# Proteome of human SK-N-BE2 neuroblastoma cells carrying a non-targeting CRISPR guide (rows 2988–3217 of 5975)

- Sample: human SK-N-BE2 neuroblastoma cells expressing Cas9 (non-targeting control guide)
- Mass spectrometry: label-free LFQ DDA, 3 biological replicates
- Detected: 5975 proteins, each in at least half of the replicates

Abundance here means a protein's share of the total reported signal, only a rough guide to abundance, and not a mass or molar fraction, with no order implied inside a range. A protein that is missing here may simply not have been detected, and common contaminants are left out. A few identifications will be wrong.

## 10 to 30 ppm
- Angio-associated migratory cell protein (AAMP)
- ATP-binding cassette sub-family F member 3 (ABCF3)
- Costars family protein ABRACL (ABRACL)
- Activator of basal transcription 1 (ABT1)
- Acyl-CoA-binding domain-containing protein 6 (ACBD6)
- Angiotensin-converting enzyme (ACE)
- Lysosomal acid phosphatase (ACP2)
- Long-chain-fatty-acid--CoA ligase 4 (ACSL4)
- Beta-centractin (ACTR1B)
- 2-aminoethanethiol dioxygenase (ADO)
- Transcription factor Gibbin (AHDC1)
- Anthrax toxin receptor 2 (ANTXR2)
- ADP-ribosylation factor 5 (ARF5)
- ADP-ribosylation factor 6 (ARF6)
- ADP-ribosylation factor GTPase-activating protein 1 (ARFGAP1)
- E3 ubiquitin-protein ligase ARIH1 (ARIH1)
- Damage-control phosphatase ARMT1 (ARMT1)
- Arsenite methyltransferase (AS3MT)
- Histone-lysine N-methyltransferase ASH1L (ASH1L)
- Cyclic AMP-dependent transcription factor ATF-7 (ATF7)
- Atlastin-1 (ATL1)
- V-type proton ATPase subunit S1 (ATP6AP1)
- Aurora kinase B (AURKB)
- Galactosylgalactosylxylosylprotein 3-beta-glucuronosyltransferase 3 (B3GAT3)
- BAG family molecular chaperone regulator 3 (BAG3)
- BAG family molecular chaperone regulator 5 (BAG5)
- Bromodomain adjacent to zinc finger domain protein 2A (BAZ2A)
- B-cell CLL/lymphoma 9 protein (BCL9)
- RecQ-like DNA helicase BLM (BLM)
- Serine hydrolase BPHL (BPHL)
- Integrator complex assembly factor BRAT1 (BRAT1)
- Bromodomain-containing protein 7 (BRD7)
- Bromodomain-containing protein 8 (BRD8)
- BUD13 homolog (BUD13)
- UPF0489 protein C5orf22 (C5orf22)
- Caspase-2 (CASP2)
- Coiled-coil domain-containing protein 43 (CCDC43)
- G2/mitotic-specific cyclin-B1 (CCNB1)
- CD2 antigen cytoplasmic tail-binding protein 2 (CD2BP2)
- Cdc42 effector protein 4 (CDC42EP4)
- Cyclin-dependent kinase 2-associated protein 1 (CDK2AP1)
- CDKN2AIP N-terminal-like protein (CDKN2AIPNL)
- Cilia- and flagella-associated protein 20 (CFAP20)
- CAP-Gly domain-containing linker protein 1 (CLIP1)
- CAP-Gly domain-containing linker protein 2 (CLIP2)
- Lipid scramblase CLPTM1L (CLPTM1L)
- N-acylneuraminate cytidylyltransferase (CMAS)
- Cap-specific mRNA (nucleoside-2'-O-)-methyltransferase 1 (CMTR1)
- CCR4-NOT transcription complex subunit 10 (CNOT10)
- Cytochrome c oxidase assembly factor 7 (COA7)
- Collagen alpha-1(XVIII) chain (COL18A1)
- Collagen alpha-1(IV) chain (COL4A1)
- Cytochrome c oxidase subunit 7A2-like, mitochondrial (COX7A2L)
- Carnitine O-palmitoyltransferase 1, liver isoform (CPT1A)
- Rootletin (CROCC)
- CTTNBP2 N-terminal-like protein (CTTNBP2NL)
- Spliceosome-associated protein CWC27 homolog (CWC27)
- Cytochrome b5 (CYB5A)
- Dynactin subunit 6 (DCTN6)
- DCN1-like protein 1 (DCUN1D1)
- Protein DDI1 homolog 2 (DDI2)
- Probable ATP-dependent RNA helicase DDX28 (DDX28)
- ATP-dependent RNA helicase DHX33 (DHX33)
- DIS3-like exonuclease 2 (DIS3L2)
- DNA methyltransferase 1-associated protein 1 (DMAP1)
- Dynamin-1 (DNM1)
- Dedicator of cytokinesis protein 11 (DOCK11)
- Dipeptidyl peptidase 9 (DPP9)
- Developmentally-regulated GTP-binding protein 2 (DRG2)
- Cytoplasmic dynein 2 heavy chain 1 (DYNC2H1)
- Nondiscriminating glutamyl-tRNA synthetase EARS2, mitochondrial (EARS2)
- Selenocysteine-specific elongation factor (EEFSEC)
- Eukaryotic translation initiation factor 4E type 2 (EIF4E2)
- EARP and GARP complex-interacting protein 1 (EIPR1)
- ELAV-like protein 2 (ELAVL2)
- Exocyst complex component 2 (EXOC2)
- Protein FAM136A (FAM136A)
- Four and a half LIM domains protein 2 (FHL2)
- Formin-binding protein 1-like (FNBP1L)
- Protein furry homolog-like (FRYL)
- FUN14 domain-containing protein 2 (FUNDC2)
- Glutamyl-tRNA(Gln) amidotransferase subunit C, mitochondrial (GATC)
- Glucose-induced degradation protein 8 homolog (GID8)
- DNA replication complex GINS protein PSF3 (GINS3)
- DNA replication complex GINS protein SLD5 (GINS4)
- Guanine nucleotide-binding protein subunit beta-4 (GNB4)
- Guanine nucleotide-binding protein-like 3-like protein (GNL3L)
- Golgi phosphoprotein 3 (GOLPH3)
- Glycerol-3-phosphate acyltransferase 1, mitochondrial (GPAM)
- Glycogen synthase kinase-3 alpha (GSK3A)
- PTB domain-containing engulfment adapter protein 1 (GULP1)
- Glycogenin-1 (GYG1)
- HAUS augmin-like complex subunit 6 (HAUS6)
- E3 ubiquitin-protein ligase HERC2 (HERC2)
- Protein Hikeshi (HIKESHI)
- Hydroxymethylglutaryl-CoA lyase, mitochondrial (HMGCL)
- HCLS1-binding protein 3 (HS1BP3)
- Huntingtin (HTT)
- Inositol monophosphatase 1 (IMPA1)
- Integrator complex subunit 12 (INTS12)
- Integrator complex subunit 14 (INTS14)
- Lethal(3)malignant brain tumor-like protein 3 (L3MBTL3)
- Leukocyte receptor cluster member 8 (LENG8)
- Lethal(2) giant larvae protein homolog 1 (LLGL1)
- U6 snRNA-associated Sm-like protein LSm1 (LSM1)
- Cation-dependent mannose-6-phosphate receptor (M6PR)
- Dual specificity mitogen-activated protein kinase kinase 1 (MAP2K1)
- Microtubule-associated protein RP/EB family member 2 (MAPRE2)
- Serine/threonine-protein kinase MARK1 (MARK1)
- Mitofusin-2 (MFN2)
- Methylated-DNA--protein-cysteine methyltransferase (MGMT)
- Glutathione S-transferase 3, mitochondrial (MGST3)
- Protein ENL (MLLT1)
- Corrinoid adenosyltransferase MMAB (MMAB)
- Mannose-P-dolichol utilization defect 1 protein (MPDU1)
- Large ribosomal subunit protein uL18m (MRPL18)
- Large ribosomal subunit protein uL30m (MRPL30)
- Large ribosomal subunit protein mL42 (MRPL42)
- Small ribosomal subunit protein mS26 (MRPS26)
- Small ribosomal subunit protein mS33 (MRPS33)
- Mitochondrial ribosome-associated GTPase 1 (MTG1)
- Diphosphomevalonate decarboxylase (MVD)
- Asparaginyl-tRNA synthetase (NARS2)
- Neuron navigator 1 (NAV1)
- Neuronal calcium sensor 1 (NCS1)
- NADH dehydrogenase [ubiquinone] 1 beta subcomplex subunit 4 (NDUFB4)
- NADH dehydrogenase [ubiquinone] 1 beta subcomplex subunit 6 (NDUFB6)
- NADH dehydrogenase [ubiquinone] 1 beta subcomplex subunit 7 (NDUFB7)
- Nucleoside diphosphate kinase, mitochondrial (NME4)
- Nucleolar protein 9 (NOP9)
- Histone-lysine N-methyltransferase, H3 lysine-36 specific (NSD1)
- 28S rRNA (cytosine-C(5))-methyltransferase (NSUN5)
- Nucleolar and spindle-associated protein 1 (NUSAP1)
- Opioid growth factor receptor (OGFR)
- Origin recognition complex subunit 6 (ORC6)
- Palladin (PALLD)
- Pre-B-cell leukemia transcription factor-interacting protein 1 (PBXIP1)
- PCNA-associated factor (PCLAF)
- 2',5'-phosphodiesterase 12 (PDE12)
- Phosphoglucomutase-1 (PGM1)
- Phosphatidylinositol 4-kinase type 2-alpha (PI4K2A)
- GPI-anchor transamidase component PIGT (PIGT)
- PIH1 domain-containing protein 1 (PIH1D1)
- Phosphatidylinositol 4-phosphate 3-kinase C2 domain-containing subunit alpha (PIK3C2A)
- Phosphoinositide 3-kinase regulatory subunit 4 (PIK3R4)
- Phosphatidylinositol 5-phosphate 4-kinase type-2 beta (PIP4K2B)
- Serine/threonine-protein kinase N1 (PKN1)
- GDP-fucose protein O-fucosyltransferase 1 (POFUT1)
- Pogo transposable element with KRAB domain (POGK)
- DNA polymerase alpha subunit B (POLA2)
- DNA polymerase beta (POLB)
- DNA-directed RNA polymerases I and III subunit RPAC2 (POLR1D)
- POU domain, class 3, transcription factor 3 (POU3F3)
- Liprin-alpha-1 (PPFIA1)
- Calcineurin subunit B type 1 (PPP3R1)
- Serine/threonine-protein phosphatase 6 catalytic subunit (PPP6C)
- Lysosomal Pro-X carboxypeptidase (PRCP)
- 5'-AMP-activated protein kinase catalytic subunit alpha-1 (PRKAA1)
- Exopolyphosphatase PRUNE1 (PRUNE1)
- Proteasome inhibitor PI31 subunit (PSMF1)
- Pumilio homolog 2 (PUM2)
- Ras-related protein Rab-13 (RAB13)
- DNA repair protein RAD51 homolog 1 (RAD51)
- Ran-binding protein 9 (RANBP9)
- RNA-binding protein 7 (RBM7)
- Recombining binding protein suppressor of hairless (RBPJ)
- E3 ubiquitin-protein ligase RBX1 (RBX1)
- REST corepressor 2 (RCOR2)
- Arginine-glutamic acid dipeptide repeats protein (RERE)
- MHC class II regulatory factor RFX1 (RFX1)
- E3 ubiquitin-protein ligase RING1 (RING1)
- Ribosomal oxygenase 1 (RIOX1)
- Ribosomal oxygenase 2 (RIOX2)
- Reactive oxygen species modulator 1 (ROMO1)
- Ribose-5-phosphate isomerase (RPIA)
- Replication termination factor 2 (RTF2)
- Histone deacetylase complex subunit SAP130 (SAP130)
- Secretogranin-2 (SCG2)
- N-terminal kinase-like protein (SCYL1)
- SCY1-like protein 2 (SCYL2)
- Protein sel-1 homolog 1 (SEL1L)
- Methanethiol oxidase (SELENBP1)
- Histone-lysine N-methyltransferase SETDB1 (SETDB1)
- Probable helicase senataxin (SETX)
- Electrogenic aspartate/glutamate antiporter SLC25A12, mitochondrial (SLC25A12)
- SLC35A4 upstream open reading frame protein (SLC35A4)
- Histone-lysine N-methyltransferase SMYD3 (SMYD3)
- Sorting nexin-17 (SNX17)
- Kinetochore protein Spc25 (SPC25)
- S1 RNA-binding domain-containing protein 1 (SRBD1)
- Striatin-4 (STRN4)
- Syntaxin-binding protein 1 (STXBP1)
- Pre-mRNA-splicing factor SYF2 (SYF2)
- Transcription initiation factor TFIID subunit 9B (TAF9B)
- Serine/threonine-protein kinase TAO3 (TAOK3)
- Protein TASOR 2 (TASOR2)
- Telomere length regulation protein TEL2 homolog (TELO2)
- Telomeric repeat-binding factor 2 (TERF2)
- Alpha-globin transcription factor CP2 (TFCP2)
- THO complex subunit 7 (THOC7)
- Mitochondrial import inner membrane translocase subunit Tim10 (TIMM10)
- Mitochondrial import inner membrane translocase subunit Tim23 (TIMM23/TIMM23B)
- Mitochondrial import inner membrane translocase subunit Tim8 A (TIMM8A)
- Serine/threonine-protein kinase tousled-like 2 (TLK2)
- Transmembrane emp24 domain-containing protein 5 (TMED5)
- Putative divalent cation/proton antiporter TMEM165 (TMEM165)
- Transmembrane protein 205 (TMEM205)
- Transmembrane protein 209 (TMEM209)
- Toll-interacting protein (TOLLIP)
- Tripeptidyl-peptidase 1 (TPP1)
- EKC/KEOPS complex subunit TPRKB (TPRKB)
- tRNA (uracil-5-)-methyltransferase homolog A (TRMT2A)
- Tetratricopeptide repeat protein 27 (TTC27)
- Tubulin alpha chain-like 3 (TUBAL3)
- Thioredoxin reductase 2, mitochondrial (TXNRD2)
- UDP-N-acetylhexosamine pyrophosphorylase-like protein 1 (UAP1L1)
- Netrin receptor UNC5B (UNC5B)
- Vasodilator-stimulated phosphoprotein (VASP)
- Vascular endothelial zinc finger 1 (VEZF1)
- Intermembrane lipid transfer protein VPS13C (VPS13C)
- Vacuolar protein sorting-associated protein 16 homolog (VPS16)
- Vacuolar protein-sorting-associated protein 25 (VPS25)
- Exportin-4 (XPO4)
- YEATS domain-containing protein 4 (YEATS4)
- Splicing factor YJU2 (YJU2)
- E3 ubiquitin-protein ligase ZFP91 (ZFP91)
- Zinc finger MIZ domain-containing protein 1 (ZMIZ1)
- Zinc finger protein 148 (ZNF148)
- Zinc finger protein 384 (ZNF384)
- Zinc finger protein 629 (ZNF629)